**Compounds identified in navel orange (Citrus sinensis) peel**

Navel orange peel was extracted with ethanol and analysed by reversed-phase liquid chromatography with tandem mass spectrometry in positive ion mode, as part of a survey of many foods. Compounds were named by matching fragmentation spectra to reference libraries.

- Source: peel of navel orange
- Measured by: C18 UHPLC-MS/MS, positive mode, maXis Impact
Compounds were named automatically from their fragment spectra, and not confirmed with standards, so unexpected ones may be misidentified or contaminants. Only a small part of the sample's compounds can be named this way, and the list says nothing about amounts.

6-Demethoxytangeretin; Feruloylputrescine; Phenylalanine; Scutellarein tetramethyl ether; Tryptophan.

Polymethoxylated flavones such as 6-demethoxytangeretin and scutellarein tetramethyl ether are characteristic of sweet orange peel.